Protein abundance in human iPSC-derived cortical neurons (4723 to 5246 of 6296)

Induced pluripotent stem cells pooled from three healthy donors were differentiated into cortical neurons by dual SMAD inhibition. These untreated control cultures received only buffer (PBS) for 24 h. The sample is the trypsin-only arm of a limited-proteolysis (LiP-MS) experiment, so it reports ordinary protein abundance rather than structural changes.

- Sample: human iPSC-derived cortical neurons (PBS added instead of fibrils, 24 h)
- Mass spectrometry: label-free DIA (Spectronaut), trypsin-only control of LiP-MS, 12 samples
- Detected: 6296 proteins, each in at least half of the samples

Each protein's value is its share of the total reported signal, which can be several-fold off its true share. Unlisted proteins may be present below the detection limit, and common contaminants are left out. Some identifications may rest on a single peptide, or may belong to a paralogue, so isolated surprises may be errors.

MTMR1: 8.2 ppm; OSBPL2: 8.2 ppm; MED20: 8.2 ppm; MCAT: 8.2 ppm; PALS1: 8.2 ppm; AKT3: 8.2 ppm; UBL7: 8.2 ppm; ASAP3: 8.1 ppm; ERBIN: 8.1 ppm.
ZFYVE1: 8.1 ppm; MDN1: 8.1 ppm; TAF4: 8.1 ppm; RNASEH2C: 8.1 ppm; STAMBP: 8.1 ppm; RELL1: 8.1 ppm, detected in 11 of 12; TRIM71: 8.1 ppm; GNPDA2: 8.1 ppm; AGTPBP1: 8.1 ppm.
TCTN2: 8.1 ppm; ERF: 8.1 ppm; RAF1: 8.1 ppm; STK38: 8.1 ppm; SLC25A10: 8.1 ppm; KIAA0319L: 8 ppm; HMBS: 8 ppm; REEP6: 8 ppm; EPN2: 8 ppm, detected in 11 of 12.
MARK1: 8 ppm; CXXC1: 8 ppm; RWDD4: 8 ppm, detected in 11 of 12; PPP2R1B: 8 ppm; MT3: 8 ppm; CLVS2: 8 ppm; HERC1: 8 ppm; CAAP1: 8 ppm; SORBS1: 8 ppm.
MOB2: 8 ppm; MRPL4: 8 ppm; KIF11: 8 ppm; MRPL48: 8 ppm; DMXL2: 8 ppm; SURF6: 7.9 ppm; POLR3A: 7.9 ppm; TAF2: 7.9 ppm; GMIP: 7.9 ppm.
ZDHHC5: 7.9 ppm; PDZD8: 7.9 ppm; N4BP1: 7.9 ppm; WASH3P/WASH2P: 7.9 ppm; SRGAP1: 7.9 ppm; TOE1: 7.9 ppm; BCHE: 7.9 ppm; NSG2: 7.9 ppm, detected in 11 of 12; TIMELESS: 7.9 ppm.
PCF11: 7.9 ppm; DVL3: 7.9 ppm; DNAAF10: 7.9 ppm; AURKB: 7.9 ppm; CIAO2A: 7.9 ppm; COMMD4: 7.9 ppm; ORC2: 7.9 ppm; TRMT11: 7.8 ppm; ZDHHC4: 7.8 ppm.
SLC39A6: 7.8 ppm; ZFYVE19: 7.8 ppm; VSTM2L: 7.8 ppm; ACBD6: 7.8 ppm; MGMT: 7.8 ppm; UCK2: 7.8 ppm; SAR1B: 7.8 ppm; NCOR1: 7.8 ppm; MCAM: 7.8 ppm.
UTP20: 7.8 ppm; GORASP1: 7.8 ppm; BAZ2A: 7.8 ppm; ERCC3: 7.7 ppm; GALT: 7.7 ppm; SAMD4B: 7.7 ppm; CDK4: 7.7 ppm, detected in 10 of 12; YIF1A: 7.7 ppm; L2HGDH: 7.7 ppm.
VPS13C: 7.7 ppm; SS18: 7.7 ppm; YEATS4: 7.7 ppm; FDX2: 7.7 ppm; RSRC1: 7.7 ppm; TXNL4A: 7.7 ppm; GATB: 7.7 ppm; BMI1: 7.7 ppm; DLGAP5: 7.7 ppm.
CNIH4: 7.7 ppm; AEBP1: 7.7 ppm, detected in 10 of 12; RASA2: 7.7 ppm; MICALL1: 7.7 ppm; OTUB2: 7.7 ppm, detected in 10 of 12; CEP97: 7.6 ppm; BRD7: 7.6 ppm; NOP16: 7.6 ppm; TIMM21: 7.6 ppm.
GCAT: 7.6 ppm; PRIMPOL: 7.6 ppm, detected in 11 of 12; TMEM259: 7.6 ppm; CCDC43: 7.6 ppm; RAB24: 7.6 ppm; USP48: 7.6 ppm; TVP23C/TVP23B: 7.6 ppm; SCAPER: 7.6 ppm, detected in 8 of 12; ISCA1: 7.6 ppm, detected in 11 of 12.
ZSWIM9: 7.6 ppm; MCU: 7.6 ppm; TOR1AIP2: 7.6 ppm; CLK2: 7.5 ppm; BUD23: 7.5 ppm; KYAT1: 7.5 ppm; RC3H2: 7.5 ppm; STK33: 7.5 ppm; MADD: 7.5 ppm.
ANKRD28: 7.5 ppm; CXCR4: 7.5 ppm; POGK: 7.5 ppm; ARX: 7.5 ppm; TCF12: 7.5 ppm; GABBR1: 7.5 ppm, detected in 11 of 12; CHRAC1: 7.5 ppm; CAMK4: 7.5 ppm; KLHDC4: 7.5 ppm.
EMC10: 7.5 ppm; SNX18: 7.4 ppm; XPA: 7.4 ppm; FBXO3: 7.4 ppm; OTX2: 7.4 ppm; ANKRD54: 7.4 ppm; FGFR1: 7.4 ppm; EHD4: 7.4 ppm; GPC3: 7.4 ppm.
LYSMD1: 7.4 ppm; OPTN: 7.4 ppm; WDR6: 7.4 ppm; TRIM46: 7.3 ppm; COL11A1: 7.3 ppm; P4HA2: 7.3 ppm; MAP3K20: 7.3 ppm; DIP2C: 7.3 ppm; RBM23: 7.3 ppm.
POLR1G: 7.3 ppm, detected in 10 of 12; TTC33: 7.3 ppm; EDRF1: 7.3 ppm, detected in 10 of 12; CCDC85C: 7.3 ppm; ATG13: 7.3 ppm; DHRS1: 7.3 ppm; GOLGA5: 7.3 ppm; JUND: 7.3 ppm; MYT1L: 7.3 ppm.
DNMT3B: 7.3 ppm; GLE1: 7.3 ppm; DNAJC2: 7.3 ppm; ORMDL1: 7.3 ppm; OCRL: 7.3 ppm; HMBOX1: 7.3 ppm; PRR3: 7.3 ppm, detected in 9 of 12; NAXD: 7.2 ppm; NAA35: 7.2 ppm.
MTMR2: 7.2 ppm; RPF1: 7.2 ppm; MPHOSPH10: 7.2 ppm; MOSPD2: 7.2 ppm; MAD2L2: 7.2 ppm; LIN28B: 7.2 ppm; LONP2: 7.2 ppm; UCKL1: 7.2 ppm; THEM6: 7.2 ppm.
SCAMP5: 7.2 ppm; QSOX2: 7.2 ppm; GID8: 7.2 ppm; CYBC1: 7.2 ppm, detected in 11 of 12; METRN: 7.2 ppm; POU3F4: 7.2 ppm; MTTP: 7.2 ppm; PPFIA3: 7.2 ppm; INTS1: 7.1 ppm.
CCNB1: 7.1 ppm; SWAP70: 7.1 ppm; ZNF787: 7.1 ppm; H1-6: 7.1 ppm; CRELD1: 7.1 ppm; EIF4ENIF1: 7.1 ppm; SAP30: 7.1 ppm; ZNF141: 7.1 ppm; PDE4DIP: 7.1 ppm.
MTRES1: 7.1 ppm; PLXNC1: 7.1 ppm; FAM118B: 7.1 ppm; CUSTOS: 7.1 ppm; LRRN1: 7.1 ppm; PCDH7: 7.1 ppm; EXTL3: 7.1 ppm; CAMSAP3: 7.1 ppm; LRRC20: 7 ppm.
PLXDC2: 7 ppm; DCAF11: 7 ppm; CXorf38: 7 ppm; NKRF: 7 ppm; TTC9: 7 ppm; ATE1: 7 ppm; ATPAF1: 7 ppm; RETREG2: 7 ppm; DLG4: 7 ppm.
WDR19: 7 ppm; CCDC90B: 7 ppm; TEAD1: 7 ppm; DDX51: 7 ppm; ABLIM1: 7 ppm; HAUS1: 7 ppm; CCDC51: 6.9 ppm; TTC19: 6.9 ppm; ESF1: 6.9 ppm.
GRAMD1B: 6.9 ppm; UBAC1: 6.9 ppm; NIP7: 6.9 ppm; RAI1: 6.9 ppm; ENGASE: 6.9 ppm; LAMA1: 6.9 ppm; RNF170: 6.9 ppm; ZMAT4: 6.9 ppm; KCTD1: 6.9 ppm.
NUMB: 6.9 ppm; NSMCE1: 6.9 ppm; ANAPC4: 6.9 ppm; SHROOM3: 6.9 ppm, detected in 9 of 12; PHYKPL: 6.9 ppm, detected in 10 of 12; DNAJB4: 6.9 ppm; HDAC3: 6.9 ppm; SDC3: 6.9 ppm; SIRT3: 6.9 ppm.
NUDT15: 6.9 ppm; KAT5: 6.9 ppm, detected in 11 of 12; MLST8: 6.9 ppm; XRN1: 6.9 ppm; CD44: 6.8 ppm; HSP90AA4P: 6.8 ppm, detected in 11 of 12; CIZ1: 6.8 ppm; OPA3: 6.8 ppm; CERS6: 6.8 ppm.
SUPT7L: 6.8 ppm; NFXL1: 6.8 ppm; THG1L: 6.8 ppm; MVB12A: 6.8 ppm, detected in 9 of 12; EPHA5: 6.8 ppm, detected in 11 of 12; GSTCD: 6.8 ppm; USP13: 6.8 ppm; MTSS1: 6.8 ppm, detected in 7 of 12; METTL13: 6.8 ppm.
MBD1: 6.8 ppm; SCO2: 6.8 ppm; APOE: 6.8 ppm; SVIP: 6.8 ppm, detected in 11 of 12; ETNK1: 6.8 ppm; RABEP2: 6.8 ppm; ZNHIT2: 6.8 ppm, detected in 11 of 12; ZBTB10: 6.8 ppm; FAR1: 6.8 ppm.
ZSCAN18: 6.8 ppm; POLR3F: 6.7 ppm; PLCB4: 6.7 ppm; KCTD17: 6.7 ppm; FADD: 6.7 ppm; CTBS: 6.7 ppm; FECH: 6.7 ppm; SNX30: 6.7 ppm; KIAA0930: 6.7 ppm.
AMFR: 6.7 ppm; BACH1: 6.7 ppm, detected in 10 of 12; OSCP1: 6.7 ppm; KIF3B: 6.7 ppm; GSE1: 6.7 ppm, detected in 10 of 12; LBH: 6.7 ppm; C2orf69: 6.7 ppm; TPRKB: 6.7 ppm; BAZ1A: 6.7 ppm.
ARL11: 6.7 ppm, detected in 10 of 12; TMLHE: 6.6 ppm; KIF20A: 6.6 ppm, detected in 11 of 12; ARHGEF18: 6.6 ppm; CABLES2: 6.6 ppm; CCDC134: 6.6 ppm; TOP3B: 6.6 ppm; PNPLA6: 6.6 ppm; SLC35F6: 6.6 ppm.
PALM2AKAP2: 6.6 ppm; NDUFAF7: 6.6 ppm; MED15: 6.6 ppm; TENM4: 6.6 ppm; TTC21B: 6.6 ppm; LETMD1: 6.6 ppm; ALDH1A1: 6.6 ppm; MROH1: 6.6 ppm; CELF3: 6.6 ppm.
DNAJC21: 6.6 ppm; SNX8: 6.5 ppm; CEP250: 6.5 ppm; WDFY3: 6.5 ppm; CIP2A: 6.5 ppm; COQ8B: 6.5 ppm; MRPS30: 6.5 ppm; SPECC1L: 6.5 ppm; ABHD14B: 6.5 ppm.
BLOC1S3: 6.5 ppm; CAPN5: 6.5 ppm; DZANK1: 6.5 ppm, detected in 10 of 12; FNBP4: 6.5 ppm; RAB28: 6.5 ppm; WDR7: 6.5 ppm; GGA3: 6.5 ppm; CACUL1: 6.5 ppm; POLA1: 6.4 ppm.
GATAD1: 6.4 ppm; CD82: 6.4 ppm; RPP38: 6.4 ppm; SCAP: 6.4 ppm; INF2: 6.4 ppm; TENM2: 6.4 ppm; ABCB6: 6.4 ppm; TK1: 6.4 ppm; SHANK2: 6.4 ppm.
LPGAT1: 6.4 ppm; PXYLP1: 6.4 ppm; WDR4: 6.4 ppm; CACHD1: 6.4 ppm; GIGYF1: 6.4 ppm; USP22: 6.4 ppm; PPAN: 6.4 ppm; TAF6: 6.4 ppm; CNOT4: 6.4 ppm.
IFT56: 6.4 ppm; MSANTD2: 6.4 ppm; CCNT2: 6.4 ppm; NGFR: 6.4 ppm; MAPDA: 6.4 ppm, detected in 7 of 12; NOC4L: 6.3 ppm; CHML: 6.3 ppm; GAB1: 6.3 ppm; ORC5: 6.3 ppm.
ZFHX3: 6.3 ppm; URI1: 6.3 ppm; IMPDH1: 6.3 ppm; IFT74: 6.3 ppm; BRPF1: 6.3 ppm; PRC1: 6.3 ppm; YOD1: 6.3 ppm; MPV17: 6.3 ppm, detected in 11 of 12; CSNK1G2/CSNK1G3: 6.3 ppm.
CFAP36: 6.3 ppm; GPRASP2: 6.3 ppm; RCC1L: 6.3 ppm; BEND3: 6.3 ppm; WASHC4: 6.3 ppm; AP4S1: 6.3 ppm; POLG: 6.2 ppm; ALKBH4: 6.2 ppm; ARSA: 6.2 ppm.
BOD1: 6.2 ppm; TRUB1: 6.2 ppm; TMCO3: 6.2 ppm; NFYA: 6.2 ppm; ZEB2: 6.2 ppm; TRAPPC9: 6.2 ppm; PRKY/PRKX: 6.2 ppm; RPP25L: 6.2 ppm; ADAM9: 6.2 ppm.
SUFU: 6.2 ppm; MRPL14: 6.2 ppm; CDK16: 6.2 ppm; FAM117B: 6.2 ppm; TIMM9: 6.2 ppm; SLC30A1: 6.2 ppm; RAB30: 6.2 ppm; VARS2: 6.2 ppm; PHF23: 6.2 ppm.
MTMR6: 6.2 ppm; PSME4: 6.2 ppm; TAF7: 6.2 ppm; POP4: 6.2 ppm; HAUS6: 6.1 ppm; NARF: 6.1 ppm, detected in 6 of 12; PRKRIP1: 6.1 ppm, detected in 9 of 12; VRK3: 6.1 ppm; BNIP3L: 6.1 ppm.
EIF1AD: 6.1 ppm; ELMO2: 6.1 ppm; TRAM1: 6.1 ppm; GFM2: 6.1 ppm; DHX35: 6.1 ppm; TMTC3: 6.1 ppm; USF2: 6.1 ppm, detected in 10 of 12; CLSTN3: 6.1 ppm; EFS: 6.1 ppm.
INTS4: 6.1 ppm; ARG2: 6.1 ppm; SCO1: 6.1 ppm; FASTKD2: 6.1 ppm; PRKD2: 6.1 ppm; PPP1R14C: 6.1 ppm; MTHFD2: 6 ppm; TRIM26: 6 ppm; ABTB3: 6 ppm.
CDK12: 6 ppm; LGALS3: 6 ppm; MSRB2: 6 ppm; KIF5A: 6 ppm; CLPB: 6 ppm; PARS2: 6 ppm; GAK: 6 ppm; RWDD1: 6 ppm; CHEK2: 6 ppm.
TRIM25: 6 ppm; OTULIN: 6 ppm; LARP4: 6 ppm; ETFDH: 6 ppm; ARHGAP12: 6 ppm; PODXL2: 6 ppm, detected in 11 of 12; PBLD: 6 ppm; SIAE: 5.9 ppm; DCAF5: 5.9 ppm.
CHD8: 5.9 ppm; C5orf22: 5.9 ppm; MANBA: 5.9 ppm; PPIL2: 5.9 ppm; RARS2: 5.9 ppm; MIS12: 5.9 ppm; PTPN9: 5.9 ppm; SLC7A6OS: 5.9 ppm; CHCHD5: 5.9 ppm.
EPHB3: 5.9 ppm; FUT11: 5.9 ppm; STK11IP: 5.9 ppm; DENND6A: 5.9 ppm; ZC3H7B: 5.9 ppm; AFG2B: 5.9 ppm; UBE2G2: 5.9 ppm; KIAA1549: 5.9 ppm; KBTBD6: 5.9 ppm.
METTL5: 5.9 ppm; FKBP7: 5.8 ppm; LNPEP: 5.8 ppm; STARD4: 5.8 ppm; UHRF2: 5.8 ppm; ASB3: 5.8 ppm; SFXN5: 5.8 ppm; ING1: 5.8 ppm, detected in 11 of 12; TECPR1: 5.8 ppm.
ARMCX1: 5.8 ppm; PANK3: 5.8 ppm; SPEN: 5.8 ppm; GCLC: 5.8 ppm; C17orf75: 5.8 ppm; SLC12A9: 5.8 ppm; MOXD1: 5.8 ppm; DPH1: 5.8 ppm; MIOS: 5.8 ppm.
GPATCH1: 5.8 ppm, detected in 10 of 12; SPPL2B: 5.8 ppm; STK32C: 5.8 ppm; VPS26C: 5.8 ppm; KSR1: 5.7 ppm; CNNM3: 5.7 ppm, detected in 10 of 12; RSL24D1: 5.7 ppm, detected in 8 of 12; AUH: 5.7 ppm; NOTCH1: 5.7 ppm.
TMEM65: 5.7 ppm; PUS3: 5.7 ppm, detected in 8 of 12; SMIM11: 5.7 ppm; ZNF598: 5.7 ppm; HERC4: 5.7 ppm; WWC3: 5.7 ppm, detected in 10 of 12; INTS13: 5.7 ppm; BOLA1: 5.7 ppm; RYBP: 5.7 ppm, detected in 9 of 12.
PRPH: 5.7 ppm; P4HTM: 5.7 ppm; TMPPE: 5.6 ppm, detected in 11 of 12; UBTD2: 5.6 ppm; MFHAS1: 5.6 ppm, detected in 8 of 12; PTPRM: 5.6 ppm; CACNB1: 5.6 ppm; MYL11: 5.6 ppm, detected in 7 of 12; RAP2A: 5.6 ppm.
BICD2: 5.6 ppm; P3H4: 5.6 ppm; IQGAP2: 5.6 ppm; PECR: 5.6 ppm; FGD4: 5.6 ppm; SYT2: 5.6 ppm; SUZ12: 5.6 ppm; URB1: 5.6 ppm; RALBP1: 5.6 ppm.
PRKD3: 5.6 ppm; SAMHD1: 5.6 ppm; NOP14: 5.6 ppm; SCGN: 5.6 ppm; ERAP1: 5.6 ppm; NDUFA3: 5.6 ppm; APOL2: 5.6 ppm; CETN3: 5.5 ppm; BCL7C: 5.5 ppm.
KIRREL1: 5.5 ppm; IBA57: 5.5 ppm; ACY1: 5.5 ppm; ANXA11: 5.5 ppm; ARL14EP: 5.5 ppm; REEP1: 5.5 ppm; OBSL1: 5.5 ppm; USP3: 5.5 ppm; WWOX: 5.5 ppm.
PACS2: 5.5 ppm; DNAJB5: 5.5 ppm; ZNF143: 5.5 ppm; TRPM4: 5.5 ppm; MIPEP: 5.5 ppm; URB2: 5.5 ppm; MSL3: 5.4 ppm; MED9: 5.4 ppm; GCLM: 5.4 ppm.
TOR2A: 5.4 ppm; HACL1: 5.4 ppm.